Rattus norvegicus Hook2 – Hook microtubule-tethering protein 2

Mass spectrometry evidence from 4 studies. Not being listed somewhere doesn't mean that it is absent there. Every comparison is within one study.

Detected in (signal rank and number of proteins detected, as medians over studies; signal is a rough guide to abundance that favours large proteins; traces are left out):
spermatids | #2400 of 4200 (1 study)
spermatocytes | #2800 of 4300 (1 study)
INS-1E cells | #5300 of 10000 (1 study)
kidney | #5100 of 7600 (2 studies, 4800 to 5500)

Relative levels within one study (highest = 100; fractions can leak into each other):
fractions of INS-1E cells: cytoplasm 100, whole 54, membranes 37, nucleus 36

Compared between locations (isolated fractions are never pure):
membrane fraction vs total lysate — Rattus norvegicus INS-1E cells — 1.8× lower (n=3)